Canis lupus DKC1, Dyskerin pseudouridine synthase 1 [A0A5F4BWW3]

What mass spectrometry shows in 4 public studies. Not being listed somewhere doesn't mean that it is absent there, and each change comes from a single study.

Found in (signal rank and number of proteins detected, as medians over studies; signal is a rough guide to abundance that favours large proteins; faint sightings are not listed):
  MDCK cells (Canis lupus familiaris with Influenza A virus); rank 560 of 1300 (1 study)
  SI-6 cells (Canis lupus familiaris with Influenza A virus); rank 570 of 1300 (1 study)
  mammary tumor; rank 930 of 2000 (1 study)
  endothelial colony-forming cells; rank 1900 of 7200 (1 study)

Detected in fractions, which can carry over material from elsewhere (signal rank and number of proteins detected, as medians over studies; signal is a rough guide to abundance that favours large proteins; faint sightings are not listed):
  dog uterine stromal cells, extracellular vesicles; rank 540 of 2200 (1 study)